# MotA/TolQ/ExbB proton channel (ZMO0161), Zymomonas mobilis

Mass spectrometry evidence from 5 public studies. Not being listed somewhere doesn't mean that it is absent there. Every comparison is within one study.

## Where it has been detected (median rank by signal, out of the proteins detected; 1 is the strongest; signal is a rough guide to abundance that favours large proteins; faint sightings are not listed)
• cultured cells — #740 of 1500 (5 studies, 640 to 790)

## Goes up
• extracellular fraction (culture supernatant) of Zymomonas mobilis ZM4 expressing Caulobacter crescentus glycosyl hydrolase GH3; cellobiose-adapted growth vs glucose growth: 2.7× (n=3)
• extracellular fraction (culture supernatant) of Zymomonas mobilis ZM4 expressing Caulobacter crescentus glycosyl hydrolase GH3; sucrose-adapted growth vs glucose growth: 1.8× (n=3)

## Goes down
• Zymomonas mobilis ZM4 cultures grown anaerobically; 50% hydrolysate vs minimal medium: 2× (n=3)
• Zymomonas mobilis ZM4 cultures grown anaerobically; 100% hydrolysate vs minimal medium: 2.9× (n=3)